## Danio rerio hnrnpa0l, Heterogeneous nuclear ribonucleoprotein A0,-like

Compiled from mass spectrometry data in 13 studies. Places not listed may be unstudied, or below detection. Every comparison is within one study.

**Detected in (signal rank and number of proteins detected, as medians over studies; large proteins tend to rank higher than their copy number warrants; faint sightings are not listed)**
* PAC2 cells: #100 of 6400 (1 study)
* larval trunk: #140 of 5700 (1 study)
* endothelial cells: #160 of 2000 (1 study)
* testis: #240 of 1100 (1 study)
* atrium: #810 of 5300 (1 study)
* embryo: #440 of 1500 (3 studies, 210 to 690)
* ventricle: #830 of 5000 (1 study)
* eye: #660 of 2700 (1 study)
* larva: #520 of 1300 (1 study)
* heart atrium: #460 of 830 (1 study)
* liver: #1400 of 5200 (1 study)
* sperm: #1400 of 4700 (1 study)